Title: minE, Cell division topological specificity factor in Proteus mirabilis

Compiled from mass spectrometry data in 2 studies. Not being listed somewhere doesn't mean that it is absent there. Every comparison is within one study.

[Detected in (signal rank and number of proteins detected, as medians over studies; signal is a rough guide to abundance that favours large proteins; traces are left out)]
* cultured cells	rank 620 of 1700 (1 study)
* biofilm (Proteus mirabilis with Escherichia coli with Enterococcus faecalis)	rank 1300 of 5700 (1 study)
* biofilm (Proteus mirabilis with Escherichia coli)	rank 1300 of 5300 (1 study)
* biofilm (Proteus mirabilis with Enterococcus faecalis)	rank 1300 of 5000 (1 study)